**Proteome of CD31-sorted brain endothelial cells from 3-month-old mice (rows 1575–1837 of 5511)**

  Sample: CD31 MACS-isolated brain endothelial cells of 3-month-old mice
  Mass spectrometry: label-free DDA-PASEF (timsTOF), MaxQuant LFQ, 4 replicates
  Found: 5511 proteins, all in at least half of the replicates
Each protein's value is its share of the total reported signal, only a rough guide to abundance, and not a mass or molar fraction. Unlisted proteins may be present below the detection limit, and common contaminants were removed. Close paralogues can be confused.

Coro2b (Coronin-2B): 0.013%; Stat3 (Signal transducer and activator of transcription 3): 0.013%; Rab5a (Ras-related protein Rab-5A): 0.013%; Nucks1 (Nuclear ubiquitous casein and cyclin-dependent kinase substrate 1): 0.013%; Pi4ka (Phosphatidylinositol 4-kinase alpha): 0.013%; Flt1 (Vascular endothelial growth factor receptor 1): 0.013%; Nars1 (Asparagine--tRNA ligase, cytoplasmic): 0.013%; Phpt1 (14 kDa phosphohistidine phosphatase): 0.013%; Psmd13 (26S proteasome non-ATPase regulatory subunit 13): 0.013%; Mtx1 (Metaxin-1): 0.013%; Rad23b (UV excision repair protein RAD23 homolog B): 0.013%; RTRAF (RNA transcription, translation and transport factor protein): 0.013%; Tek (Angiopoietin-1 receptor): 0.013%; Mycbp (c-Myc-binding protein): 0.013%; Eif4a2 (Eukaryotic initiation factor 4A-II): 0.013%; Emc1 (ER membrane protein complex subunit 1): 0.013%; Actr1b (Beta-centractin): 0.013%; Gcat (2-amino-3-ketobutyrate coenzyme A ligase, mitochondrial): 0.013%; Prpf6 (Pre-mRNA-processing factor 6): 0.013%; Blmh (Bleomycin hydrolase): 0.013%; Psmd14 (26S proteasome non-ATPase regulatory subunit 14): 0.013%; Hspa4l (Heat shock 70 kDa protein 4L): 0.013%; Comt (Catechol O-methyltransferase): 0.013%; Ctsa (Lysosomal protective protein): 0.013%; Lcn2 (Neutrophil gelatinase-associated lipocalin): 0.013%; Hars1 (Histidine--tRNA ligase, cytoplasmic): 0.013%.
Ctbp1 (C-terminal-binding protein 1): 0.013%; Prom1 (Prominin-1): 0.013%; Ifi47 (GTP-binding protein): 0.013%; Rab4b (Ras-related protein Rab-4B): 0.013%; Atic (Bifunctional purine biosynthesis protein ATIC): 0.013%; Adgrf5 (Adhesion G protein-coupled receptor F5): 0.013%; Lamp2 (Lysosome-associated membrane glycoprotein 2): 0.013%; Rab35 (Ras-related protein Rab-35): 0.013%; Hnrnpdl (Heterogeneous nuclear ribonucleoprotein D-like): 0.013%; Saraf (Store-operated calcium entry-associated regulatory factor): 0.013%; Epn1 (Epsin-1): 0.013%; Dguok (Deoxyguanosine kinase, mitochondrial): 0.013%; Selenom (Selenoprotein M): 0.013%; Pdcd10 (Programmed cell death protein 10): 0.013%; Kbtbd11 (Kelch repeat and BTB domain-containing protein 11): 0.013%; Adrm1 (Proteasomal ubiquitin receptor ADRM1): 0.013%; Hdgfl3 (Hepatoma-derived growth factor-related protein 3): 0.013%; Caprin1 (Caprin-1): 0.013%; Coro1c (Coronin-1C): 0.013%; Nadk2 (NAD kinase 2, mitochondrial): 0.013%; Tspan13 (Tetraspanin-13): 0.013%; Eif2s3x (Eukaryotic translation initiation factor 2 subunit 3, X-linked): 0.013%; Bub3 (Mitotic checkpoint protein BUB3): 0.013%; Eprs1 (Bifunctional glutamate/proline--tRNA ligase): 0.013%; Smu1 (WD40 repeat-containing protein SMU1): 0.013%; Dctn1 (Dynactin subunit 1): 0.013%.
Strap (Serine-threonine kinase receptor-associated protein): 0.013%; Usp15 (Ubiquitin carboxyl-terminal hydrolase 15): 0.013%; Psmb5 (Proteasome subunit beta type-5): 0.013%; Gars1 (Glycine--tRNA ligase): 0.013%; Emc10 (ER membrane protein complex subunit 10): 0.013%; Cotl1 (Coactosin-like protein): 0.013%; Tmed5 (Transmembrane emp24 domain-containing protein 5): 0.013%; Ddx21 (Nucleolar RNA helicase 2): 0.013%; Cstb (Cystatin-B): 0.013%; Stxbp3 (Syntaxin-binding protein 3): 0.013%; Mtatp8 (ATP synthase F(0) complex subunit 8): 0.013%, detected in 3 of 4; Rab8a (Ras-related protein Rab-8A): 0.013%; Dync1li2 (Cytoplasmic dynein 1 light intermediate chain 2): 0.013%; Vps36 (Vacuolar protein-sorting-associated protein 36): 0.013%; Clptm1 (Putative lipid scramblase CLPTM1): 0.012%; Iars1 (Isoleucine--tRNA ligase, cytoplasmic): 0.012%; Nup155 (Nuclear pore complex protein Nup155): 0.012%; Srp72 (Signal recognition particle subunit SRP72): 0.012%; Dnm3 (Dynamin-3): 0.012%; Cdc40 (Pre-mRNA-processing factor 17): 0.012%; Arhgap31 (Rho GTPase-activating protein 31): 0.012%; Thrap3 (Thyroid hormone receptor-associated protein 3): 0.012%; Tspan9 (Tetraspanin-9): 0.012%; Nfia (Nuclear factor 1 A-type): 0.012%; Ethe1 (Persulfide dioxygenase ETHE1, mitochondrial): 0.012%; Mrpl12 (Large ribosomal subunit protein bL12m): 0.012%.
Ubr3 (E3 ubiquitin-protein ligase UBR3): 0.012%; Cdc16 (Cell division cycle protein 16 homolog): 0.012%; Selenot (Thioredoxin reductase-like selenoprotein T): 0.012%; Fmnl3 (Formin-like protein 3): 0.012%; Tom1l2 (TOM1-like protein 2): 0.012%; Dnm1l (Dynamin-1-like protein): 0.012%; Ranbp2 (E3 SUMO-protein ligase RanBP2): 0.012%; Psmc1 (26S proteasome regulatory subunit 4): 0.012%; Cdc5l (Cell division cycle 5-like protein): 0.012%; Itpa (Inosine triphosphate pyrophosphatase): 0.012%; Opa3 (Optic atrophy 3 protein homolog): 0.012%; Snx2 (Sorting nexin-2): 0.012%; Ptgs1 (Prostaglandin G/H synthase 1): 0.012%; Ppp2r2a (Serine/threonine-protein phosphatase 2A 55 kDa regulatory subunit B alpha isoform): 0.012%; Cpq (Carboxypeptidase Q): 0.012%; Mat2a (S-adenosylmethionine synthase isoform type-2): 0.012%; Mydgf (Myeloid-derived growth factor): 0.012%; Lsm8 (U6 snRNA-associated Sm-like protein LSm8): 0.012%; Cbln1 (Cerebellin-1): 0.012%; Nit2 (Omega-amidase NIT2): 0.012%; Irgm1 (Immunity-related GTPase family M protein 1): 0.012%; Safb2 (Scaffold attachment factor B2): 0.012%; Plcb3 (1-phosphatidylinositol 4,5-bisphosphate phosphodiesterase beta-3): 0.012%; Ssrp1 (FACT complex subunit SSRP1): 0.012%; Itgam (Integrin alpha-M): 0.012%; Tsnax (Translin-associated protein X): 0.012%.
Ptdss1 (Phosphatidylserine synthase 1): 0.012%; Smchd1 (Structural maintenance of chromosomes flexible hinge domain-containing protein 1): 0.012%; Nqo1 (NAD(P)H dehydrogenase [quinone] 1): 0.012%; Ubtf (Nucleolar transcription factor 1): 0.012%; Stx4 (Syntaxin-4): 0.012%; Gvin1 (Interferon-induced very large GTPase 1): 0.012%; Gnpda2 (Glucosamine-6-phosphate deaminase 2): 0.012%; Bud31 (Protein BUD31 homolog): 0.012%; Yes1 (Tyrosine-protein kinase Yes): 0.012%; Cul3 (Cullin-3): 0.012%; Nhp2 (H/ACA ribonucleoprotein complex subunit 2): 0.012%; Mprip (Myosin phosphatase Rho-interacting protein): 0.012%; Faim (Fas apoptotic inhibitory molecule 1): 0.012%; Nup210 (Nuclear pore membrane glycoprotein 210): 0.012%; Kdsr (3-ketodihydrosphingosine reductase): 0.012%; Osbpl1a (Oxysterol-binding protein-related protein 1): 0.012%; Fry (Protein furry homolog): 0.012%; Ogdhl (2-oxoglutarate dehydrogenase-like, mitochondrial): 0.012%; Gstm2 (Glutathione S-transferase Mu 2): 0.012%; Thumpd1 (THUMP domain-containing protein 1): 0.012%; Ptpn11 (Tyrosine-protein phosphatase non-receptor type 11): 0.012%; Appl1 (DCC-interacting protein 13-alpha): 0.012%; Pltp (Phospholipid transfer protein): 0.012%; Atp6v1d (V-type proton ATPase subunit D): 0.012%; Eif4e (Eukaryotic translation initiation factor 4E): 0.012%; Dctn3 (Dynactin subunit 3): 0.012%.
Ndufb2 (NADH dehydrogenase [ubiquinone] 1 beta subcomplex subunit 2, mitochondrial): 0.012%, detected in 3 of 4; Bax (Apoptosis regulator BAX): 0.012%; Ktn1 (Kinectin): 0.012%; Pdlim7 (PDZ and LIM domain protein 7): 0.012%; Prpf31 (U4/U6 small nuclear ribonucleoprotein Prp31): 0.012%; Elmo1 (Engulfment and cell motility protein 1): 0.012%; Srsf5 (Serine/arginine-rich splicing factor 5): 0.012%; Arsb (Arylsulfatase B): 0.012%; Sh3glb1 (Endophilin-B1): 0.012%; Eif3f (Eukaryotic translation initiation factor 3 subunit F): 0.012%; Golim4 (Golgi integral membrane protein 4): 0.012%; Skic8 (Superkiller complex protein 8): 0.012%; Camk2g (Calcium/calmodulin-dependent protein kinase type II subunit gamma): 0.012%; Fubp3 (Far upstream element (FUSE) binding protein 3): 0.012%; Lamtor2 (Ragulator complex protein LAMTOR2): 0.012%; Cp (Ceruloplasmin): 0.012%; Stat5b/Stat5a (Signal transducer and activator of transcription 5B): 0.012%; Lsr (Lipolysis-stimulated lipoprotein receptor): 0.012%; Ncoa5 (Nuclear receptor coactivator 5): 0.012%; Psmd9 (26S proteasome non-ATPase regulatory subunit 9): 0.012%; Osbpl8 (Oxysterol-binding protein-related protein 8): 0.012%; Fmo5 (Flavin-containing monooxygenase 5): 0.012%; Akr1b10 (aldose reductase): 0.012%; Baz1b (Tyrosine-protein kinase BAZ1B): 0.012%; Fryl (FRY like transcription coactivator): 0.012%; Blvrb (Flavin reductase (NADPH)): 0.012%.
Pelp1 (Proline-, glutamic acid- and leucine-rich protein 1): 0.012%; Cd200 (OX-2 membrane glycoprotein): 0.012%; Golgb1 (Golgin B1): 0.012%; Rad23a (UV excision repair protein RAD23 homolog A): 0.011%; Erap1 (Endoplasmic reticulum aminopeptidase 1): 0.011%; Cacybp (Calcyclin-binding protein): 0.011%; Syp (Synaptophysin): 0.011%; Acss1 (Acetyl-coenzyme A synthetase 2-like, mitochondrial): 0.011%; Magt1 (Dolichyl-diphosphooligosaccharide--protein glycosyltransferase subunit MAGT1): 0.011%; Usp14 (Ubiquitin carboxyl-terminal hydrolase 14): 0.011%; Lmf2 (Lipase maturation factor 2): 0.011%; Ilvbl (2-hydroxyacyl-CoA lyase 2): 0.011%; Cers2 (Ceramide synthase 2): 0.011%; Sars1 (Serine--tRNA ligase, cytoplasmic): 0.011%; Plcb1 (1-phosphatidylinositol 4,5-bisphosphate phosphodiesterase beta-1): 0.011%; Eps8 (Epidermal growth factor receptor kinase substrate 8): 0.011%; Actl6a (Actin-like protein 6A): 0.011%; Pdlim2 (PDZ and LIM domain protein 2): 0.011%; Aldh1a1 (Aldehyde dehydrogenase 1A1): 0.011%; Hmgcl (Hydroxymethylglutaryl-CoA lyase, mitochondrial): 0.011%; Sec62 (Translocation protein SEC62): 0.011%; Atp11c (Phospholipid-transporting ATPase 11C): 0.011%; Thoc1 (THO complex subunit 1): 0.011%; Sf3b4 (Splicing factor 3B subunit 4): 0.011%; Tecpr1 (Tectonin beta-propeller repeat-containing protein 1): 0.011%; Dpp7 (Dipeptidyl peptidase 2): 0.011%.
Cdc42ep1 (Cdc42 effector protein 1): 0.011%; Ahctf1 (Protein ELYS): 0.011%; Chd2 (Chromodomain-helicase-DNA-binding protein 2): 0.011%; Pkn2 (Serine/threonine-protein kinase N2): 0.011%; Znf800 (Zinc finger protein 800): 0.011%; Cmas (N-acylneuraminate cytidylyltransferase): 0.011%; Alg5 (Dolichyl-phosphate beta-glucosyltransferase): 0.011%; Mpst (3-mercaptopyruvate sulfurtransferase): 0.011%; Psmb6 (Proteasome subunit beta type-6): 0.011%; Sart1 (U4/U6.U5 tri-snRNP-associated protein 1): 0.011%; Ncln (BOS complex subunit NCLN): 0.011%; Stat1 (Signal transducer and activator of transcription 1): 0.011%; Itpr1 (Inositol 1,4,5-trisphosphate-gated calcium channel ITPR1): 0.011%; Plcl1 (Inactive phospholipase C-like protein 1): 0.011%; Slc30a7 (Zinc transporter 7): 0.011%; Plcg1 (1-phosphatidylinositol 4,5-bisphosphate phosphodiesterase gamma-1): 0.011%; Srgap2 (SLIT-ROBO Rho GTPase-activating protein 2): 0.011%; Smarcb1 (SWI/SNF-related matrix-associated actin-dependent regulator of chromatin subfamily B member 1): 0.011%; Selenbp1/Selenbp2 (Methanethiol oxidase): 0.011%; Rab3d (Ras-related protein Rab-3D): 0.011%; Ugp2 (UTP--glucose-1-phosphate uridylyltransferase): 0.011%; Diablo (Diablo IAP-binding mitochondrial protein): 0.011%; Ist1 (IST1 homolog): 0.011%; Uchl3/Uchl4 (Ubiquitin carboxyl-terminal hydrolase isozyme L3): 0.011%; Uba2 (SUMO-activating enzyme subunit 2): 0.011%; Eif3d (Eukaryotic translation initiation factor 3 subunit D): 0.011%.
Myh10 (Myosin-10): 0.011%; Vps4a (Vacuolar protein sorting-associated protein 4A): 0.011%; Vps25 (Vacuolar protein-sorting-associated protein 25): 0.011%; Srrt (Serrate RNA effector molecule homolog): 0.011%; B2m (Beta-2-microglobulin): 0.011%; Lrrc8c (Volume-regulated anion channel subunit LRRC8C): 0.011%; Ppp3ca (Protein phosphatase 3 catalytic subunit alpha): 0.011%; Sun1 (SUN domain-containing protein 1): 0.011%; Slc6a1 (Sodium- and chloride-dependent GABA transporter 1): 0.011%; Plcg2 (1-phosphatidylinositol 4,5-bisphosphate phosphodiesterase gamma-2): 0.011%; Ndufaf2 (NADH dehydrogenase [ubiquinone] 1 alpha subcomplex assembly factor 2): 0.011%; Pmm2 (Phosphomannomutase 2): 0.011%; Adh1 (Alcohol dehydrogenase 1): 0.011%; Arsa (Arylsulfatase A): 0.011%; Pck2 (Phosphoenolpyruvate carboxykinase [GTP], mitochondrial): 0.011%; Vps26c (Vacuolar protein sorting-associated protein 26C): 0.011%; Sart3 (Spliceosome associated factor 3, U4/U6 recycling protein): 0.011%; Acox1 (Peroxisomal acyl-coenzyme A oxidase 1): 0.011%; Bcl2l13 (Bcl-2-like protein 13): 0.011%; Dpy30 (Protein dpy-30 homolog): 0.011%; Fbll1 (RNA 2'-O-methyltransferase FBLL1): 0.011%, detected in 3 of 4; Mtmr2 (Phosphatidylinositol-3,5-bisphosphate 3-phosphatase MTMR2): 0.011%; Gldc (Glycine dehydrogenase (decarboxylating), mitochondrial): 0.011%; Cox17 (Cytochrome c oxidase copper chaperone): 0.011%; Timm10 (Mitochondrial import inner membrane translocase subunit Tim10): 0.011%; Agfg1 (Arf-GAP domain and FG repeat-containing protein 1): 0.011%.
Csnk2b (Casein kinase II subunit beta): 0.011%; Napg (Gamma-soluble NSF attachment protein): 0.011%; Ube2v2 (Ubiquitin-conjugating enzyme E2 variant 2): 0.011%; Dnajb4 (DnaJ homolog subfamily B member 4): 0.011%; Abl1 (Tyrosine-protein kinase ABL1): 0.011%, detected in 2 of 4; Psmd2 (26S proteasome non-ATPase regulatory subunit 2): 0.011%; Garre1 (Granule associated Rac and RHOG effector 1): 0.011%; Pycr2 (Pyrroline-5-carboxylate reductase 2): 0.011%; Tiam1 (Rho guanine nucleotide exchange factor TIAM1): 0.011%; Vasp (Vasodilator-stimulated phosphoprotein): 0.011%; Abca2 (ATP-binding cassette sub-family A member 2): 0.011%; Psme2 (Proteasome activator complex subunit 2): 0.011%; Gcdh (Glutaryl-CoA dehydrogenase, mitochondrial): 0.011%; Nup54 (Nuclear pore complex protein Nup54): 0.011%; Cav2 (Caveolin-2): 0.011%; Cbr4 (3-oxoacyl-[acyl-carrier-protein] reductase): 0.011%; Hsdl2 (Hydroxysteroid dehydrogenase-like protein 2): 0.011%; Yars1 (Tyrosine--tRNA ligase, cytoplasmic): 0.011%; Csmd2 (CUB and Sushi multiple domains 2): 0.011%, detected in 2 of 4; Polr2b (DNA-directed RNA polymerase II subunit RPB2): 0.011%; Klc1 (Kinesin light chain 1): 0.011%; Rnf213 (E3 ubiquitin-protein ligase RNF213): 0.011%; Ano6 (Anoctamin-6): 0.011%; Aars1 (Alanine--tRNA ligase, cytoplasmic): 0.011%; Usp4 (Ubiquitin carboxyl-terminal hydrolase 4): 0.011%; Tnip2 (TNFAIP3-interacting protein 2): 0.011%, detected in 3 of 4.
Epb41 (Protein 4.1): 0.011%; Bcap29 (B-cell receptor-associated protein 29): 0.011%; Itga4 (Integrin alpha-4): 0.011%.